## Saccharomyces cerevisiae CMC2, COX assembly mitochondrial protein 2

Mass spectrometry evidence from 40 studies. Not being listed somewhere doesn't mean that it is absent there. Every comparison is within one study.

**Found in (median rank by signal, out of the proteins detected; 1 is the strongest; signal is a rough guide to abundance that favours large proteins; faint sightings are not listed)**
- colonies: rank 930 of 2500 (1 study)
- cultured cells: rank 1800 of 3700 (34 studies, middle half 1300 to 2300)

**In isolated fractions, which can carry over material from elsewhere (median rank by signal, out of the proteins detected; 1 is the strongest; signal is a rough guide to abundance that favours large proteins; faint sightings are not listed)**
- cultured cells, nucleus: rank 460 of 3300 (1 study)
- cultured cells, mitochondria: rank 610 of 3300 (2 studies, 480 to 740)
- cultured cells, 3,000 g pellet: rank 1000 of 3900 (1 study)

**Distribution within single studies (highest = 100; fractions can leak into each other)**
- fractions of cultured cells: whole 100, crude membranes 96, ER membranes, Rtn1 immunoisolation 34, carbonate-washed membranes 30
- fractions of cultured cells: 3,000 g pellet 100, 1,000 g pellet 67, 6,000 g pellet 18, 78,000 g pellet 9, down to 24,000 g pellet 4

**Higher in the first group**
- wild-type Saccharomyces cerevisiae cells grown in SCD medium | rpn4 deletion vs wild type, both untreated | 1.6-fold (n=4)
- Saccharomyces cerevisiae W303-derived yeast cells | atg13 pho81 double deletion vs wild type, both under phosphate starvation | 1.5-fold (n=3)
- whole cells of Saccharomyces cerevisiae strain BY4741 | oleate vs glucose as carbon source | 1.5-fold (n=4)

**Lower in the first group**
- Saccharomyces cerevisiae chemostat cultures at dilution rate 0.2 per hour | nitrogen limitation (C/N 30) vs carbon limitation | 1.5-fold (n=2)
- Saccharomyces cerevisiae chemostat cultures at dilution rate 0.2 per hour | nitrogen limitation (C/N 50) vs carbon limitation | 1.8-fold (n=2)
- Saccharomyces cerevisiae chemostat cultures at dilution rate 0.2 per hour | nitrogen limitation (C/N 115) vs carbon limitation | 2.4-fold (n=2)
- Saccharomyces cerevisiae cells | 2 h recovery vs YPE growth, wild type | 1.8-fold (n=3)
- diploid SK1 budding yeast cells | 5 h vs 0 h in sporulation medium | 1.6-fold (n=3)
- diploid SK1 budding yeast cells | 10 h vs 0 h in sporulation medium | 2.2-fold (n=3)
- whole-cell homogenate of Saccharomyces cerevisiae (strain SSY122) cells grown in SCD medium | 8 mM DTT (2 h) vs untreated | quantified only in untreated (n=3)

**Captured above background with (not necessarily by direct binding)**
- streptavidin pull-downs of biotinylated proteins from isolated mitochondria of Saccharomyces cerevisiae | intermembrane space APEX vs no APEX, wild type | quantified only in WT IMS-APEX (n=4)